== ATG21, Autophagy-related protein 21 in Candida albicans ==

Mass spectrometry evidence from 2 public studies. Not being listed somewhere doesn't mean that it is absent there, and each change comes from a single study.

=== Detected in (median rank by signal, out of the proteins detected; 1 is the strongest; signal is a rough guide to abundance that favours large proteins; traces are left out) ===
- cultured cells; no. 1800 of 3600 (1 study)

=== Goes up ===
- gid5 deletion vs wild type [Candida albicans cells]: quantified only in gid5 deletion (n=3)

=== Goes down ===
- 60 min copper stress vs before copper, wild type [Candida albicans cells]: 1.5-fold (n=2)